== Transcription factor 12 (TCF12), Gallus gallus ==

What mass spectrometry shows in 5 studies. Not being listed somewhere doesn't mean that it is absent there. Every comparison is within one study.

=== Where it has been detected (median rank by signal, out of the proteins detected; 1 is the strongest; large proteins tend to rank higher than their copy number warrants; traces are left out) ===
- bursa of Fabricius (Gallus gallus with Reticuloendotheliosis virus) — no. 1900 of 5600 (1 study)
- DT40 cells — no. 2900 of 6100 (1 study)
- midbrain — no. 3100 of 5800 (1 study)
- chondrogenic micromass culture — no. 3400 of 5900 (1 study)

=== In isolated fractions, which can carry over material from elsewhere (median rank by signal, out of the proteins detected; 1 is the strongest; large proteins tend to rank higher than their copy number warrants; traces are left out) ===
- DT40 cells, chromatin — no. 500 of 4200 (1 study)

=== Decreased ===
- day 15 vs day 1 of chondrogenic culture, in chondrogenic micromass cultures from chicken embryonic limb bud chondroprogenitor cells: quantified only in Day 1 (n=3)
- day 6 vs day 1 of chondrogenic culture, in chondrogenic micromass cultures from chicken embryonic limb bud chondroprogenitor cells: quantified only in Day 1 (n=3)